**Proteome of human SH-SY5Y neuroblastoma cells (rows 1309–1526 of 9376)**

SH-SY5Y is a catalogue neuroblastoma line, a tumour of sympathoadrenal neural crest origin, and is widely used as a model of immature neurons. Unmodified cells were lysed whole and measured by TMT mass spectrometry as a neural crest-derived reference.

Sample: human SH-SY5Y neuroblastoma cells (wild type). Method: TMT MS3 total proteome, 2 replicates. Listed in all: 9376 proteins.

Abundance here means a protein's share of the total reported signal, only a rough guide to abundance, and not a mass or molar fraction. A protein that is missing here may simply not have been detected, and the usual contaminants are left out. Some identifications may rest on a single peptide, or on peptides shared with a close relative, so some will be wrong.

• Isochorismatase domain-containing protein 1 (ISOC1); 220 ppm
• ADP/ATP translocase 3 (SLC25A6); 220 ppm
• Xaa-Pro dipeptidase (PEPD); 220 ppm
• Gem-associated protein 4 (GEMIN4); 220 ppm
• Zinc finger matrin-type protein 2 (ZMAT2); 220 ppm
• Protein phosphatase methylesterase 1 (PPME1); 220 ppm
• Alpha-aminoadipic semialdehyde dehydrogenase (ALDH7A1); 220 ppm
• Dihydrolipoyllysine-residue succinyltransferase component of 2-oxoglutarate dehydrogenase complex, mitochondrial (DLST); 220 ppm
• YTH domain-containing family protein 3 (YTHDF3); 220 ppm
• Aminoacylase-1 (ACY1); 220 ppm
• Pirin (PIR); 220 ppm
• ATP synthase peripheral stalk subunit d, mitochondrial (ATP5PD); 220 ppm
• RNA-binding protein Nova-2 (NOVA2); 220 ppm
• Zinc finger protein 462 (ZNF462); 220 ppm
• Eukaryotic translation initiation factor 3 subunit M (EIF3M); 220 ppm
• EH domain-containing protein 1 (EHD1); 210 ppm
• Prostaglandin E synthase 3 (PTGES3); 210 ppm
• Probable rRNA-processing protein EBP2 (EBNA1BP2); 210 ppm
• Neurofilament heavy polypeptide (NEFH); 210 ppm
• CLK4-associating serine/arginine rich protein (CLASRP); 210 ppm
• NAD(P)H-hydrate epimerase (NAXE); 210 ppm
• Putative RNA-binding protein Luc7-like 1 (LUC7L); 210 ppm
• Alkyldihydroxyacetonephosphate synthase, peroxisomal (AGPS); 210 ppm
• Electron transfer flavoprotein subunit alpha, mitochondrial (ETFA); 210 ppm
• Pyruvate dehydrogenase E1 component subunit alpha, somatic form, mitochondrial (PDHA1); 210 ppm
• m7GpppX diphosphatase (DCPS); 210 ppm
• Gamma-glutamyl hydrolase (GGH); 210 ppm
• Negative elongation factor E (NELFE); 210 ppm
• Alpha-synuclein (SNCA); 210 ppm
• Adenosine kinase (ADK); 210 ppm
• Copper transport protein ATOX1 (ATOX1); 210 ppm
• Threonine--tRNA ligase, mitochondrial (TARS2); 210 ppm
• Cell division control protein 42 homolog (CDC42); 210 ppm
• Ganglioside-induced differentiation-associated protein 1-like 1 (GDAP1L1); 210 ppm
• Phosphopentomutase (PGM2); 210 ppm
• Origin recognition complex subunit 3 (ORC3); 210 ppm
• WD repeat and coiled-coil-containing protein (WDCP); 210 ppm
• Prospero homeobox protein 1 (PROX1); 210 ppm
• ATPase inhibitor, mitochondrial (ATP5IF1); 210 ppm
• Ciliary neurotrophic factor receptor subunit alpha (CNTFR); 210 ppm
• Splicing factor 45 (RBM17); 210 ppm
• ATP-binding cassette sub-family D member 3 (ABCD3); 210 ppm
• mRNA turnover protein 4 homolog (MRTO4); 210 ppm
• UBX domain-containing protein 7 (UBXN7); 210 ppm
• Glutathione S-transferase P (GSTP1); 210 ppm
• Double-strand break repair protein MRE11 (MRE11); 210 ppm
• Adenylosuccinate synthetase isozyme 2 (ADSS2); 210 ppm
• Mitotic spindle assembly checkpoint protein MAD2A (MAD2L1); 210 ppm
• Omega-amidase NIT2 (NIT2); 210 ppm
• Poly(A) polymerase alpha (PAPOLA); 210 ppm
• Endoplasmic reticulum resident protein 29 (ERP29); 210 ppm
• Histone H2A type 2-B (H2AC21); 210 ppm
• Mismatch repair endonuclease PMS2 (PMS2); 210 ppm
• Phosphatidylinositol 3-kinase catalytic subunit type 3 (PIK3C3); 210 ppm
• Fibronectin type III and SPRY domain-containing protein 1 (FSD1); 210 ppm
• Peroxiredoxin-4 (PRDX4); 210 ppm
• Activating signal cointegrator 1 complex subunit 3 (ASCC3); 210 ppm
• Protein SGT1 homolog (SUGT1); 210 ppm
• RNA-binding protein 34 (RBM34); 210 ppm
• Pumilio homolog 1 (PUM1); 210 ppm
• Translation machinery-associated protein 7 (TMA7); 210 ppm
• AT-rich interactive domain-containing protein 2 (ARID2); 210 ppm
• Proteasome activator complex subunit 4 (PSME4); 210 ppm
• ATP synthase F(1) complex subunit gamma, mitochondrial (ATP5F1C); 210 ppm
• Large ribosomal subunit protein bL32m (MRPL32); 210 ppm
• Actin-like protein 6A (ACTL6A); 210 ppm
• ELAV-like protein 3 (ELAVL3); 210 ppm
• Surfeit locus protein 6 (SURF6); 210 ppm
• DET1- and DDB1-associated protein 1 (DDA1); 210 ppm
• Cleavage and polyadenylation specificity factor subunit 2 (CPSF2); 210 ppm
• Signal transducing adapter molecule 1 (STAM); 210 ppm
• NEDD8-activating enzyme E1 regulatory subunit (NAE1); 210 ppm
• NHP2-like protein 1 (SNU13); 210 ppm
• Pescadillo homolog (PES1); 210 ppm
• Ankycorbin (RAI14); 210 ppm
• MYND-type zinc finger-containing chromatin reader ZMYND8 (ZMYND8); 210 ppm
• Bcl-2-like protein 2 (BCL2L2); 210 ppm
• Unconventional myosin-Ic (MYO1C); 210 ppm
• Protein O-glucosyltransferase 2 (POGLUT2); 210 ppm
• NADH-ubiquinone oxidoreductase 75 kDa subunit, mitochondrial (NDUFS1); 210 ppm
• Cyclin-dependent kinase 13 (CDK13); 210 ppm
• Tyrosine-protein phosphatase non-receptor type 1 (PTPN1); 210 ppm
• Myeloid-derived growth factor (MYDGF); 210 ppm
• tRNA (adenine(58)-N(1))-methyltransferase non-catalytic subunit TRM6 (TRMT6); 210 ppm
• Cathepsin D (CTSD); 210 ppm
• Lysine-rich nucleolar protein 1 (KNOP1); 210 ppm
• AP-1 complex subunit mu-1 (AP1M1); 210 ppm
• Astrocytic phosphoprotein PEA-15 (PEA15); 210 ppm
• Poly(rC)-binding protein 1 (PCBP1); 210 ppm
• Septin-11 (SEPTIN11); 210 ppm
• Small ribosomal subunit protein mS27 (MRPS27); 210 ppm
• Small ubiquitin-related modifier 2 (SUMO2); 210 ppm
• Transcription elongation factor A protein 1 (TCEA1); 210 ppm
• Fanconi anemia group I protein (FANCI); 210 ppm
• Twinfilin-1 (TWF1); 210 ppm
• Medium-chain specific acyl-CoA dehydrogenase, mitochondrial (ACADM); 210 ppm
• Jupiter microtubule associated homolog 2 (JPT2); 210 ppm
• Catenin beta-1 (CTNNB1); 210 ppm
• Serine hydrolase RBBP9 (RBBP9); 210 ppm
• Extended synaptotagmin-1 (ESYT1); 210 ppm
• Intermembrane lipid transfer protein VPS13C (VPS13C); 210 ppm
• Non-histone chromosomal protein HMG-17 (HMGN2); 210 ppm
• Golgin subfamily A member 2 (GOLGA2); 210 ppm
• DNA fragmentation factor subunit alpha (DFFA); 210 ppm
• Calmodulin-regulated spectrin-associated protein 2 (CAMSAP2); 200 ppm
• Condensin complex subunit 3 (NCAPG); 200 ppm
• Thymosin beta-10 (TMSB10); 200 ppm
• ADP-ribosylation factor 5 (ARF5); 200 ppm
• Mitochondrial import inner membrane translocase subunit TIM44 (TIMM44); 200 ppm
• Ribosomal RNA processing protein 1 homolog B (RRP1B); 200 ppm
• Transcriptional repressor p66-alpha (GATAD2A); 200 ppm
• Adenylate kinase isoenzyme 1 (AK1); 200 ppm
• Integrator complex subunit 3 (INTS3); 200 ppm
• Small ribosomal subunit protein mS31 (MRPS31); 200 ppm
• Sterol carrier protein 2 (SCP2); 200 ppm
• Mitotic spindle assembly checkpoint protein MAD1 (MAD1L1); 200 ppm
• Rap1 GTPase-GDP dissociation stimulator 1 (RAP1GDS1); 200 ppm
• Ubiquitin-like domain-containing CTD phosphatase 1 (UBLCP1); 200 ppm
• ATPase family gene 2 protein homolog A (AFG2A); 200 ppm
• Histone-lysine N-methyltransferase EHMT2 (EHMT2); 200 ppm
• Large ribosomal subunit protein eL15 (RPL15); 200 ppm
• U5 small nuclear ribonucleoprotein 40 kDa protein (SNRNP40); 200 ppm
• Reticulon-3 (RTN3); 200 ppm
• Nucleolar protein 14 (NOP14); 200 ppm
• Maleylacetoacetate isomerase (GSTZ1); 200 ppm
• Gephyrin (GPHN); 200 ppm
• Ubiquitin recognition factor in ER-associated degradation protein 1 (UFD1); 200 ppm
• Ankyrin repeat and KH domain-containing protein 1 (ANKHD1); 200 ppm
• Ubiquitin-conjugating enzyme E2 variant 2 (UBE2V2); 200 ppm
• Small ribosomal subunit protein eS28 (RPS28); 200 ppm
• Serine hydrolase BPHL (BPHL); 200 ppm
• Serine/threonine-protein kinase DCLK1 (DCLK1); 200 ppm
• Small ribosomal subunit protein uS9m (MRPS9); 200 ppm
• Enoyl-CoA hydratase, mitochondrial (ECHS1); 200 ppm
• Poly(rC)-binding protein 3 (PCBP3); 200 ppm
• Protein transport protein Sec24B (SEC24B); 200 ppm
• Large ribosomal subunit protein uL29m (MRPL47); 200 ppm
• TOX high mobility group box family member 4 (TOX4); 200 ppm
• Deoxyribonuclease TATDN1 (TATDN1); 200 ppm
• Serine/threonine-protein kinase N1 (PKN1); 200 ppm
• Transcription factor 4 (TCF4); 200 ppm
• Succinate--CoA ligase [ADP/GDP-forming] subunit alpha, mitochondrial (SUCLG1); 200 ppm
• Protein NipSnap homolog 1 (NIPSNAP1); 200 ppm
• Large ribosomal subunit protein bL9m (MRPL9); 200 ppm
• Regulation of nuclear pre-mRNA domain-containing protein 1A (RPRD1A); 200 ppm
• DnaJ homolog subfamily B member 11 (DNAJB11); 200 ppm
• General transcription factor 3C polypeptide 2 (GTF3C2); 200 ppm
• Haloacid dehalogenase-like hydrolase domain-containing protein 2 (HDHD2); 200 ppm
• WAS protein family homolog 2 (WASH2P); 200 ppm
• mRNA export factor RAE1 (RAE1); 200 ppm
• Beta-adducin (ADD2); 200 ppm
• Proline-, glutamic acid- and leucine-rich protein 1 (PELP1); 200 ppm
• Centromere/kinetochore protein zw10 homolog (ZW10); 200 ppm
• Hippocalcin-like protein 4 (HPCAL4); 200 ppm
• Activated RNA polymerase II transcriptional coactivator p15 (SUB1); 200 ppm
• Retinoid-inducible serine carboxypeptidase (SCPEP1); 200 ppm
• Lymphokine-activated killer T-cell-originated protein kinase (PBK); 200 ppm
• Actin-related protein 2/3 complex subunit 1A (ARPC1A); 200 ppm
• C-terminal-binding protein 2 (CTBP2); 200 ppm
• Ubiquitin carboxyl-terminal hydrolase isozyme L5 (UCHL5); 200 ppm
• Adenosylhomocysteinase 3 (AHCYL2); 200 ppm
• DAZ-associated protein 1 (DAZAP1); 200 ppm
• Stromal membrane-associated protein 2 (SMAP2); 200 ppm
• Deoxynucleotidyltransferase terminal-interacting protein 2 (DNTTIP2); 200 ppm
• Serine/arginine-rich splicing factor 11 (SRSF11); 200 ppm
• Transcription factor 12 (TCF12); 200 ppm
• N-alpha-acetyltransferase 50 (NAA50); 200 ppm
• Huntingtin-interacting protein 1-related protein (HIP1R); 200 ppm
• Eukaryotic translation initiation factor 3 subunit K (EIF3K); 200 ppm
• N-alpha-acetyltransferase 10 (NAA10); 200 ppm
• RNA-binding protein 15 (RBM15); 200 ppm
• Translin-associated protein X (TSNAX); 200 ppm
• Hydroxyacyl-coenzyme A dehydrogenase, mitochondrial (HADH); 200 ppm
• Disks large homolog 1 (DLG1); 200 ppm
• Dihydrolipoyllysine-residue acetyltransferase component of pyruvate dehydrogenase complex, mitochondrial (DLAT); 200 ppm
• Succinate dehydrogenase [ubiquinone] flavoprotein subunit, mitochondrial (SDHA); 200 ppm
• Large ribosomal subunit protein mL66 (MRPS18A); 200 ppm
• Golgin subfamily A member 3 (GOLGA3); 200 ppm
• Lipopolysaccharide-responsive and beige-like anchor protein (LRBA); 200 ppm
• U2 small nuclear ribonucleoprotein A' (SNRPA1); 200 ppm
• Intermembrane lipid transfer protein VPS13A (VPS13A); 200 ppm
• Serine/threonine-protein kinase PRP4 homolog (PRP4K); 200 ppm
• E1A-binding protein p400 (EP400); 200 ppm
• Oxysterol-binding protein-related protein 8 (OSBPL8); 200 ppm
• Glutathione reductase, mitochondrial (GSR); 200 ppm
• 3'(2'),5'-bisphosphate nucleotidase 1 (BPNT1); 200 ppm
• Intraflagellar transport protein 27 homolog (IFT27); 200 ppm
• Rho-associated protein kinase 1 (ROCK1); 200 ppm
• Small ribosomal subunit protein uS8 (RPS15A); 200 ppm
• AP-1 complex subunit gamma-1 (AP1G1); 200 ppm
• RNA polymerase-associated protein LEO1 (LEO1); 200 ppm
• Islet cell autoantigen 1 (ICA1); 200 ppm
• Golgi integral membrane protein 4 (GOLIM4); 200 ppm
• Teneurin-4 (TENM4); 200 ppm
• Cysteine and histidine-rich domain-containing protein 1 (CHORDC1); 190 ppm
• Interferon-inducible double-stranded RNA-dependent protein kinase activator A (PRKRA); 190 ppm
• Lipoamide acyltransferase component of branched-chain alpha-keto acid dehydrogenase complex, mitochondrial (DBT); 190 ppm
• Proto-oncogene tyrosine-protein kinase receptor Ret (RET); 190 ppm
• Cullin-4A (CUL4A); 190 ppm
• Ral GTPase-activating protein subunit beta (RALGAPB); 190 ppm
• Tubulin--tyrosine ligase-like protein 12 (TTLL12); 190 ppm
• ATP-dependent zinc metalloprotease YME1L1 (YME1L1); 190 ppm
• Targeting protein for Xklp2 (TPX2); 190 ppm
• Large ribosomal subunit protein uL16m (MRPL16); 190 ppm
• Malignant T-cell-amplified sequence 1 (MCTS1); 190 ppm
• Syndetin (VPS50); 190 ppm
• Monofunctional C1-tetrahydrofolate synthase, mitochondrial (MTHFD1L); 190 ppm
• G-patch domain and KOW motifs-containing protein (GPKOW); 190 ppm
• Ribosome maturation protein SBDS (SBDS); 190 ppm
• A-kinase anchor protein 1, mitochondrial (AKAP1); 190 ppm
• Ras-related protein Rab-5C (RAB5C); 190 ppm
• Small ribosomal subunit protein mS39 (PTCD3); 190 ppm
• Kinesin-like protein KIF3A (KIF3A); 190 ppm
• Zinc finger CCCH domain-containing protein 13 (ZC3H13); 190 ppm
• Non-selective voltage-gated ion channel VDAC1 (VDAC1); 190 ppm
• CAAX prenyl protease 1 homolog (ZMPSTE24); 190 ppm
• Proteasome subunit beta type-3 (PSMB3); 190 ppm
• DNA ligase 1 (LIG1); 190 ppm